## CELE_R11.1 Mitochondrial 2-oxodicarboxylate carrier in Caenorhabditis elegans

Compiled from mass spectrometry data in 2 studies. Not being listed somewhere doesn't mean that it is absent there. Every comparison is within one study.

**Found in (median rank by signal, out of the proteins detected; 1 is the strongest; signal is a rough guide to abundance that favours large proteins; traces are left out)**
- whole organism  #1900 of 3800 (1 study)

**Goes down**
- whole adult Caenorhabditis elegans worms fed E. coli HT115; ncl-1 RNAi vs control RNAi at adult day 6: 1.6x (n=5)
- whole adult Caenorhabditis elegans worms fed E. coli HT115; ncl-1 RNAi vs control RNAi at adult day 12: 1.5x (n=5)